# PSD95-proximal proteome of CA1 pyramidal neurons in 1-month-old wild-type mice

TurboID, a promiscuous biotin ligase, was fused to an intrabody that binds endogenous PSD95, the main scaffold of excitatory postsynaptic densities. The fusion was expressed in hippocampal CA1 pyramidal neurons of wild-type mice, and proteins it biotinylated were captured on streptavidin. The comparison is against an untargeted control TurboID, so enrichment marks proteins that sit close to PSD95 rather than proteins that are simply abundant.

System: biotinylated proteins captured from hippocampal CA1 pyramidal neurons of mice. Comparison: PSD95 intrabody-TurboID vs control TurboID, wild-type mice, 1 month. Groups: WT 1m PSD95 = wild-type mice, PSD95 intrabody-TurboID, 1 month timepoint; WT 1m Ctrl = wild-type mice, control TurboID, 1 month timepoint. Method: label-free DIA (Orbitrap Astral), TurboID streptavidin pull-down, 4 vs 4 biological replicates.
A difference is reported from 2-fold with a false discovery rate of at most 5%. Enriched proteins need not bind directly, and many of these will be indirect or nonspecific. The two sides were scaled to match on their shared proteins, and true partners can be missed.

Of 7222 proteins tested, 388 were enriched.

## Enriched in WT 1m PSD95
Gene	Accession	Fold	Same direction in	q
Dlg4	Q62108	17×	4/4	4e-06
Prr7	Q3V0I2	16×	4/4	6e-06
Lrrc4	Q99PH1	16×	4/4	0.0001
Arc	Q9WV31	15×	4/4	1e-06
Baiap2	Q8BKX1	15×	4/4	1e-06
Dusp10	Q9ESS0	12×	4/4	1e-06
Grin2d	Q03391	12×	4/4	1e-05
Shisa7	Q8C3Q5	12×	4/4	1e-06
Cacng8	Q8VHW2	11×	4/4	2e-05
Dok6	Q2MHE5	11×	4/4	8e-06
Iqsec2	Q5DU25	11×	4/4	2e-06
Adgrb1	Q3UHD1	10×	4/4	2e-05
Adgrb2	Q8CGM1	10×	4/4	3e-06
Cacng3	Q9JJV5	10×	4/4	2e-05
Shisa6	Q3UH99	10×	4/4	6e-05
Anks1b	Q8BIZ1	9.5×	4/4	8e-06
Abtb3	Q6GQW0	9.4×	4/4	3e-05
Cdkl5	Q3UTQ8	9.3×	4/4	4e-05
Lrrc4c	Q8C031	9.2×	4/4	5e-05
Adgra1	Q8C4G9	9.2×	4/4	1e-06
Pelp1	Q9DBD5	8.8×	4/4	1e-05
Cacng2	O88602	8.6×	4/4	9e-06
Dact3	Q0PHV7	8.5×	4/4	1e-05
Cit	P49025	8.5×	4/4	6e-05
Lrrtm2	Q8BGA3	8.3×	4/4	4e-05
Neto1	Q8R4I7	8.3×	4/4	8e-06
Erbb4	Q61527	8.3×	4/4	7e-06
Dlgap4	B1AZP2	8×	4/4	3e-05
Lrrc4b	P0C192	8×	4/4	0.0002
Cyth2	P63034	8×	4/4	2e-05
Ccdc120	A2AEV7	7.9×	4/4	3e-05
Nlgn2	Q69ZK9	7.5×	4/4	3e-06
Nlgn1	Q99K10	7.4×	4/4	4e-05
Ifitm10	Q8BR26	7.3×	4/4	0.0001
Dnajb5	O89114	7.3×	4/4	1e-05
Dlgap3	Q6PFD5	7×	4/4	7e-05
Grin2a	P35436	6.9×	4/4	0.0001
Fnbp1l	Q8K012	6.8×	4/4	1e-05
Ildr2	B5TVM2	6.8×	4/4	4e-05
Dab2ip	Q3UHC7	6.8×	4/4	5e-05
Fam81a	Q3UXZ6	6.5×	4/4	4e-06
Cacng7	P62956	6.4×	4/4	8e-06
Cacng4	Q9JJV4	6.4×	4/4	1e-05
Epb41l4b	Q9JMC8	6.3×	4/4	8e-06
Ppp1r16b	Q8VHQ3	6.3×	4/4	0.0001
Adam22	Q9R1V6	6.3×	4/4	0.0001
Kcnj4	P52189	6.1×	4/4	8e-06
Dlg2	Q91XM9	6.1×	4/4	0.0001
Syngap1	F6SEU4	6×	4/4	0.0002
Nyap1	Q6PFX7	6×	4/4	3e-05
Gria4	Q9Z2W8	6×	4/4	0.0001
Grin2b	Q01097	6×	4/4	0.0001
Stox2	Q499E5	6×	4/4	0.0001
Shisa9	Q9CZN4	6×	4/4	3e-05
Adgrb3	Q80ZF8	6×	4/4	0.0001
Pkp2	Q9CQ73	5.9×	4/4	0.0002
Grid2	Q61625	5.9×	4/4	3e-05
Usp21	Q9QZL6	5.9×	4/4	0.0001
Lrrtm1	Q8K377	5.8×	4/4	3e-06
Anks1a	P59672	5.8×	4/4	3e-05
Neto2	Q8BNJ6	5.7×	4/4	0.0006
Grin1	P35438	5.7×	4/4	8e-06
Senp3	Q9EP97	5.6×	4/4	1e-05
Slitrk2	Q810C0	5.6×	4/4	3e-05
Cnksr2	Q80YA9	5.5×	4/4	0.0001
Slitrk4	Q810B8	5.4×	4/4	0.0003
Elfn1	Q8C8T7	5.4×	4/4	0.0003
Iqsec1	Q8R0S2	5.4×	4/4	3e-05
Dlgap2	Q8BJ42	5.3×	4/4	0.0001
Nck2	O55033	5.3×	4/4	7e-05
Lrrtm4	Q80XG9	5.2×	4/4	3e-05
Dlgap1	Q9D415	5.2×	4/4	8e-05
Hunk	O88866	5.2×	4/4	0.001
Dyrk2	Q5U4C9	5.1×	4/4	0.0005
Ntrk3	Q6VNS1	4.8×	4/4	0.001
Slitrk5	Q810B7	4.8×	4/4	0.001
Zdhhc8	Q5Y5T5	4.8×	4/4	0.0001
Peli1	Q8C669	4.7×	4/4	3e-05
Grik2	P39087	4.7×	4/4	8e-06
Dlg3	P70175	4.7×	4/4	0.0003
N4bp3	Q8C7U1	4.7×	4/4	0.0004
Crbn	Q8C7D2	4.6×	4/4	1e-05
Ran	P62827	4.6×	4/4	3e-05
Lzts3	A2AHG0	4.6×	4/4	0.0001
Gria1	P23818	4.6×	4/4	8e-06
Frs3	Q91WJ0	4.6×	4/4	0.0001
Prickle1	Q3U5C7	4.5×	4/4	0.0003
Ckm	P07310	4.5×	2/2	0.02
Kcnj12	P52187	4.4×	4/4	0.001
Atg4d	Q8BGV9	4.4×	4/4	0.006
Hyls1	Q9CXX0	4.4×	4/4	0.0002
Il1rapl1	P59823	4.4×	4/4	0.0002
Gria2	P23819	4.4×	4/4	1e-05
Frmpd4	A2AFR3	4.3×	4/4	0.001
Dlg1	Q811D0	4.3×	4/4	5e-05
B630019K06Rik	B630019K06Rik	4.3×	4/4	0.0002
Elfn2	Q68FM6	4.3×	4/4	0.002
Grik5	Q61626	4.3×	4/4	5e-05
Kcna4	Q61423	4.3×	4/4	0.0001
Usp31	Usp31	4.2×	4/4	4e-05
Minar1	Q8K3V7	4.2×	4/4	0.001
Tex10	Q3URQ0	4.2×	4/4	0.0001
Kalrn	A2CG49	4.1×	4/4	0.0002
Tamalin	Q9JJA9	4.1×	4/4	0.0001
Nedd4l	Q8CFI0	4.1×	4/4	4e-05
Cpne8	Q9DC53	4.1×	4/4	3e-05
Rasl11b	Q922H7	4.1×	4/4	0.0002
Derl2	Q8BNI4	4.1×	4/4	0.02
Ablim1	Q8K4G5	4×	4/4	0.0003
Dok4	Q99KE3	4×	4/4	0.0002
Ror1	Q9Z139	3.9×	4/4	0.0002
Unc5a	Q8K1S4	3.9×	4/4	3e-05
Csmd3	Q80T79	3.9×	4/4	3e-05
Ulk2	Q9QY01	3.9×	4/4	0.0003
Kcnj2	P35561	3.9×	4/4	0.0003
Asic1	Q6NXK8	3.9×	4/4	0.0006
Cyth3	O08967	3.9×	4/4	3e-05
Smurf2	A2A5Z6	3.9×	4/4	0.0003
Mtatp6	P00848	3.9×	4/4	0.001
Tanc1	Q0VGY8	3.9×	4/4	0.001
Kcna2	P63141	3.8×	4/4	0.0001
Csnk1e	Q9JMK2	3.8×	4/4	0.002
Shc2	Q8BMC3	3.8×	4/4	0.0006
Igsf11	P0C673	3.7×	4/4	4e-05
Gria3	Q9Z2W9	3.7×	4/4	0.0001
Arhgap39	P59281	3.7×	4/4	0.002
Shank3	Q4ACU6	3.6×	4/4	0.001
Plppr4	Q7TME0	3.6×	4/4	0.0004
Plekhg1	Plekhg1	3.6×	4/4	0.0006
Gsg1l	D3Z7H4	3.6×	4/4	0.02
Frmpd3	Frmpd3	3.6×	4/4	0.002
Ablim3	Q69ZX8	3.6×	4/4	0.0002
Prickle2	Q80Y24	3.6×	4/4	0.001
Vangl2	Q91ZD4	3.6×	4/4	0.0006
Tanc2	A2A690	3.6×	4/4	4e-05
Lats2	Q7TSJ6	3.6×	4/4	0.004
Psd	Q5DTT2	3.6×	4/4	0.0002
Tulp4	Q9JIL5	3.6×	4/4	9e-05
Shank1	D3YZU1	3.5×	4/4	0.001
Sh3rf1	Q69ZI1	3.5×	4/4	0.0001
Alk	P97793	3.5×	4/4	0.007
Dtx3	Q80V91	3.4×	4/4	0.0001
Shc3	Q61120	3.4×	4/4	4e-05
Ajap1	A2ALI5	3.4×	4/4	0.009
Prag1	Q571I4	3.4×	4/4	0.0003
Flrt2	Q8BLU0	3.3×	4/4	0.002
Rin1	Q921Q7	3.3×	4/4	0.0001
Mink1	Q9JM52	3.3×	4/4	0.001
Spata2	Q8K004	3.2×	4/4	0.004
Mtco1	P00397	3.2×	4/4	0.0001
Fam210b	Q9D8B6	3.2×	4/4	0.0003
Sh3kbp1	Q8R550	3.2×	4/4	0.004
Spns2	Q91VM4	3.2×	4/4	0.001
Zc3h12b	Zc3h12b	3.2×	4/4	0.001
Dock4	P59764	3.2×	4/4	0.0002
Mib2	Q8R516	3.1×	4/4	0.0001
Synj2	Q9D2G5	3.1×	4/4	0.0002
Ctdsp2	Q8BX07	3.1×	4/4	0.002
Tnik	P83510	3.1×	4/4	9e-05
Ddn	Q80TS7	3.1×	4/4	0.0001
Zdhhc14	Q8BQQ1	3.1×	4/4	0.0002
Plscr3	Q9JIZ9	3.1×	4/4	0.002
Rasal2	Rasal2	3.1×	4/4	0.0005
Il1rap	Q61730	3.1×	4/4	0.0001
Cc2d1a	Q8K1A6	3.1×	4/4	0.0001
Mvb12a	Q78HU3	3.1×	4/4	0.01
Nsg2	P47759	3×	4/4	0.003
Zc3h12c	Q5DTV4	3×	4/4	0.0007
Tsga10	Q6NY15	3×	4/4	0.002
Lsm11	Q8BUV6	3×	4/4	0.001
Ralgps1	A2AR50	3×	4/4	0.001
Grid1	Q61627	3×	4/4	0.0001
Cpeb4	Q7TN98	3×	4/4	0.002
Csk	P41241	3×	4/4	0.0002
Trim9	Q8C7M3	2.9×	4/4	0.0006
Arhgap33	Q80YF9	2.9×	4/4	0.0002
Spred3	Q6P6N5	2.9×	4/4	0.002
Nuak1	Q641K5	2.9×	4/4	0.001
Araf	P04627	2.9×	4/4	0.0002
Sdhc	Q9CZB0	2.9×	4/4	0.006
Iffo1	Q8BXL9	2.9×	4/4	0.004
Dhx30	Q99PU8	2.9×	4/4	0.0002
Enah	Q03173	2.9×	4/4	0.0003
Fyn	P39688	2.9×	4/4	0.0001
Nyap2	Q8BM65	2.9×	4/4	0.002
Cep135	Q6P5D4	2.9×	4/4	0.0003
Cpeb1	P70166	2.9×	4/4	0.003
Sh3rf3	Q8C120	2.9×	4/4	0.0009
Grik3	B1AS29	2.9×	4/4	0.01
Lrrc7	Q80TE7	2.8×	4/4	0.008
Adgrl2	Q8JZZ7	2.8×	4/4	0.0006
Jcad	Q5DTX6	2.8×	4/4	0.0008
Dgki	D3YWQ0	2.8×	4/4	9e-05
Lzts1	P60853	2.8×	4/4	0.0001
Rell1	Q8K2J7	2.8×	4/4	0.02
Slc38a10	Q5I012	2.8×	4/4	0.02
Hectd2	Q8CDU6	2.8×	4/4	0.0006
Cdk5r2	O35926	2.8×	4/4	0.02
Map4k3	Q99JP0	2.8×	4/4	0.0002
Cdk17	Q8K0D0	2.8×	4/4	0.0003
Nfx1	B1AY10	2.8×	4/4	0.0007
Prrt1	O35449	2.8×	4/4	0.0004
Magi3	Q9EQJ9	2.8×	4/4	0.0002
Nos1ap	Q9D3A8	2.8×	4/4	0.0002
Gpr161	B2RPY5	2.7×	4/4	0.0003
Plppr2	Q8VCY8	2.7×	4/4	0.0008
Samd5	Q3V1H9	2.7×	4/4	0.0003
Dcp1b	Q3U564	2.7×	4/4	0.001
Csnk1g2	Q8BVP5	2.7×	4/4	0.004
Sorcs3	Q8VI51	2.7×	4/4	0.0002
Pcdh19	Q80TF3	2.7×	4/4	0.0002
Cep85	Q8BMK0	2.7×	4/4	0.0009
Peak1	Q69Z38	2.7×	4/4	0.008
Csnk1g3	Q8C4X2	2.7×	4/4	0.02
Nck1	Q99M51	2.7×	4/4	0.002
Pik3r2	O08908	2.7×	4/4	0.003
Tspan4	Q9DCK3	2.7×	4/4	0.002
Dock3	Q8CIQ7	2.7×	4/4	0.001
Gpr22	Q8BZL4	2.6×	4/4	0.008
Atp6v0c	P63082	2.6×	4/4	0.01
Agap1	Q8BXK8	2.6×	4/4	0.0003
Gpr37l1	Q99JG2	2.6×	4/4	0.0006
Gabra3	P26049	2.6×	4/4	0.01
Kcna1	P16388	2.6×	4/4	0.0004
Shb	Q6PD21	2.6×	4/4	0.008
Epha6	Q62413	2.6×	4/4	0.0004
Tbkbp1	A2A9T0	2.6×	4/4	0.002
Neurl1b	Q0MW30	2.6×	4/4	0.05
Slitrk3	Q810B9	2.6×	4/4	0.0005
Kcnab1	P63143	2.6×	4/4	0.004
Cyth1	Q9QX11	2.6×	4/4	0.003
Gabra1	P62812	2.6×	4/4	0.001
Plscr4	P58196	2.6×	4/4	0.004
Neb	Neb	2.6×	4/4	0.004
Rusc2	Q80U22	2.5×	4/4	0.008
Dtx4	Q6PDK8	2.5×	4/4	0.004
Axin1	O35625	2.5×	4/4	0.001
Cpeb2	Q812E0	2.5×	4/4	0.0002
Kirrel3	Q8BR86	2.5×	4/4	0.02
Grb2	Q60631	2.5×	4/4	0.0003
Cep126	Q0VBV7	2.5×	4/4	0.005
Cacng5	Q8VHW4	2.5×	4/4	0.005
Kcnn2	P58390	2.5×	4/4	0.0003
Kcnq3	Q8K3F6	2.5×	4/4	0.0003
Slc35f3	Q1LZI2	2.5×	4/4	0.002
Usp53	P15975	2.5×	4/4	0.02
Lzts2	Q91YU6	2.5×	4/4	0.004
Gpbp1	Q6NXH3	2.4×	4/4	0.008
Pak5	Q8C015	2.4×	4/4	0.0006
Gigyf1	Q99MR1	2.4×	4/4	0.001
Plk4	Q64702	2.4×	4/4	0.02
Sh3bp2	Q06649	2.4×	4/4	0.002
Spata7	Q80VP2	2.4×	4/4	0.01
Fam110b	Q8C739	2.4×	4/4	0.003
Mb21d2	Q8C525	2.4×	4/4	0.0003
Slc6a6	O35316	2.4×	4/4	0.002
Hecw2	Q6I6G8	2.4×	4/4	0.01
Ddx3y	Q62095	2.4×	4/4	0.01
Cacna1e	Q61290	2.4×	4/4	0.0005
Msmo1	Q9CRA4	2.4×	4/4	0.005
Snx27	Q3UHD6	2.4×	4/4	0.01
Rgs17	Q9QZB0	2.4×	4/4	0.02
Lrp1b	Q9JI18	2.4×	4/4	0.0005
Neurod6	P48986	2.4×	4/4	0.002
S1pr5	Q91X56	2.4×	4/4	0.006
Chrm4	P32211	2.4×	4/4	0.04
Pdzd4	Q9QY39	2.4×	4/4	0.008
Cyld	Q80TQ2	2.4×	4/4	0.01
Homer2	Q9QWW1	2.4×	4/4	0.0003
Slc39a3	Q99K24	2.4×	4/4	0.008
Wwc1	Q5SXA9	2.4×	4/4	0.001
Rpl15	Q9CZM2	2.4×	4/4	0.006
Rpl32	P62911	2.4×	4/4	0.04
Begain	Q68EF6	2.4×	4/4	0.006
Ltbp4	Q8K4G1	2.4×	4/4	0.009
Zdhhc5	Q8VDZ4	2.4×	4/4	0.0003
Vxn	Q8BG31	2.4×	4/4	0.003
Npy2r	P97295	2.3×	4/4	0.002
Wsb2	O54929	2.3×	4/4	0.002
Arhgef25	Q9CWR0	2.3×	4/4	0.004
Lrfn2	Q80TG9	2.3×	4/4	0.008
Fbf1	A2A870	2.3×	4/4	0.01
Gpsm2	Q8VDU0	2.3×	4/4	0.02
Homer1	Q9Z2Y3	2.3×	4/4	0.0008
Nipa1	Q8BHK1	2.3×	4/4	0.008
Srd5a3	Q9WUP4	2.3×	4/4	0.04
Shank2	Q80Z38	2.3×	4/4	0.008
Gpm6b	P35803	2.3×	4/4	0.002
Dolpp1	Q9JMF7	2.3×	4/4	0.04
Sipa1l3	G3X9J0	2.3×	4/4	0.03
Grin3a	A2AIR5	2.3×	4/4	0.04
Kcna6	Q61923	2.2×	4/4	0.03
Alg10b	Q3UGP8	2.2×	4/4	0.01
Elovl4	Q9EQC4	2.2×	4/4	0.007
Plpp6	Q9D4F2	2.2×	4/4	0.01
Rgs20	Q9QZB1	2.2×	4/4	0.01
Slc24a3	Q99PD7	2.2×	4/4	0.003
Tmem254	P0DN89	2.2×	4/4	0.03
Tspan2	Q922J6	2.2×	4/4	0.002
S1pr1	O08530	2.2×	4/4	0.02
Sestd1	Q80UK0	2.2×	4/4	0.0005
Mark4	Q8CIP4	2.2×	4/4	0.0009
Arhgap12	Q8C0D4	2.2×	4/4	0.01
Mib1	Q80SY4	2.2×	4/4	0.001
Flrt1	Q6RKD8	2.2×	4/4	0.01
Taok2	Q6ZQ29	2.2×	4/4	0.002
Ankrd63	A2ARS0	2.2×	4/4	0.007
Sft2d2	Q8VD57	2.2×	4/4	0.03
Marf1	Q8BJ34	2.2×	4/4	0.005
Ankrd50	Ankrd50	2.2×	4/4	0.04
Jagn1	Q5XKN4	2.2×	4/4	0.02
Adcy1	O88444	2.2×	4/4	0.02
Cabp7	Q91ZM8	2.2×	4/4	0.003
Eps8	Q08509	2.2×	4/4	0.008
Mark2	Q05512	2.2×	4/4	0.002
Pnkd	Q69ZP3	2.1×	4/4	0.001
Csnk1a1	Q8BK63	2.1×	4/4	0.01
Pllp	Q9DCU2	2.1×	4/4	0.02
Trpc5	Q9QX29	2.1×	4/4	0.003
Drp2	Q05AA6	2.1×	4/4	0.003
Vkorc1l1	Q6TEK5	2.1×	4/4	0.004
Rac2	Q05144	2.1×	4/4	0.05
Exoc4	O35382	2.1×	4/4	0.003
Magi1	Q6RHR9	2.1×	4/4	0.001
Slc44a1	Q6X893	2.1×	4/4	0.01
Stum	Q0VBF8	2.1×	4/4	0.002
Dvl2	Q60838	2.1×	4/4	0.01
Sipa1l1	Q8C0T5	2.1×	4/4	0.02
Tap1	P21958	2.1×	4/4	0.05
Mgst3	Q9CPU4	2.1×	4/4	0.01
Mid2	Q9QUS6	2.1×	4/4	0.03
Cers1	P27545	2.1×	4/4	0.004
Cpeb3	Q7TN99	2.1×	4/4	0.001
Ccdc88c	Q6VGS5	2.1×	4/4	0.003
Ddx3x	Q62167	2.1×	4/4	0.006
Sav1	Q8VEB2	2.1×	4/4	0.02
Ttyh3	Q6P5F7	2.1×	4/4	0.03
Csnk1g1	Q8BTH8	2.1×	4/4	0.002
Rpl28	P41105	2.1×	4/4	0.01
Slc20a2	Q80UP8	2.1×	4/4	0.02
Grip2	Grip2	2.1×	4/4	0.008
Nsmf	Q99NF2	2.1×	4/4	0.02
mt-Nd2	P03893	2.1×	4/4	0.006
Orai2	Q8BH10	2.1×	4/4	0.002
Arl6ip1	Q9JKW0	2.1×	4/4	0.02
Map4k4	P97820	2.1×	4/4	0.001
Tmbim6	Q9D2C7	2.1×	4/4	0.02
Grik4	Q8BMF5	2.1×	4/4	0.04
Alg9	Q8VDI9	2×	4/4	0.008
Chrm1	P12657	2×	4/4	0.002
Scamp3	O35609	2×	4/4	0.009
Dzank1	Q8C008	2×	4/4	0.003
Gabrb2	P63137	2×	4/4	0.01
Slc20a1	Q61609	2×	4/4	0.03
Cnr1	P47746	2×	4/4	0.02
Sh3bp4	Q921I6	2×	4/4	0.004
Aqp4	P55088	2×	4/4	0.01
Magi2	Q9WVQ1	2×	4/4	0.01
Tenm2	Q9WTS5	2×	4/4	0.006
Taok3	Q8BYC6	2×	4/4	0.01
Lmf1	Q3U3R4	2×	4/4	0.03
Slc25a17	O70579	2×	4/4	0.01
Plppr3	Q7TPB0	2×	4/4	0.004
Tmem256	Q5F285	2×	4/4	0.01
Rpl34	Q9D1R9	2×	4/4	0.03
Tmem198	Q8BG75	2×	4/4	0.03
Egln1	Q91YE3	2×	4/4	0.002

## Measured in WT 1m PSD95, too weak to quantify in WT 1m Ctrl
Symbol	Accession	Protein name	Replicates detected
Pcdhgc3	Pcdhgc3		4/4
Gab3	Q8BSM5	GRB2-associated-binding protein 3	4/4
Iqgap3	Iqgap3		4/4
Kcnab3	P97382	Voltage-gated potassium channel subunit beta-3	4/4
Ptpro	E9Q612	Receptor-type tyrosine-protein phosphatase O	4/4
Pcdhb16	Pcdhb16		4/4
Cilk1	Q9JKV2	Serine/threonine-protein kinase ICK	4/4
Chka	O54804	Choline kinase alpha	4/4
Tchp	Q3TVW5	Trichoplein keratin filament-binding protein	4/4
Ube2ql1	A0PJN4	Ubiquitin-conjugating enzyme E2Q-like protein 1	4/4
Sbk1	Q8QZX0	Serine/threonine-protein kinase SBK1	4/4
Tmem132c	Q8CEF9	Transmembrane protein 132C	4/4
Marchf3	Q8BRX9	E3 ubiquitin-protein ligase MARCHF3	4/4
Kdelr2	Q9CQM2	ER lumen protein-retaining receptor 2	4/4
Stox1	B2RQL2	Storkhead-box protein 1	4/4
Kcnk1	O08581	Potassium channel subfamily K member 1	4/4
Myd88	P22366	Myeloid differentiation primary response protein MyD88	4/4
Banf1	O54962	Barrier-to-autointegration factor	4/4
Rassf8	Q8CJ96	Ras association domain-containing protein 8	4/4
Dact2	Q7TN08	Dapper homolog 2	4/4
Mitf	Q08874	Microphthalmia-associated transcription factor	4/4

The enriched proteins form a recognisable excitatory postsynaptic density. They include PSD95 (Dlg4) itself, AMPA-receptor auxiliary subunits (Cacng2, Cacng3, Cacng8, Shisa6, Shisa7), Dlgap scaffolds, Baiap2, Iqsec2, Arc and synaptic adhesion molecules such as Lrrtm2, Lrrc4 and the adhesion GPCRs Adgrb1 and Adgrb2. Proximity labelling reports nearness to the bait rather than stable binding.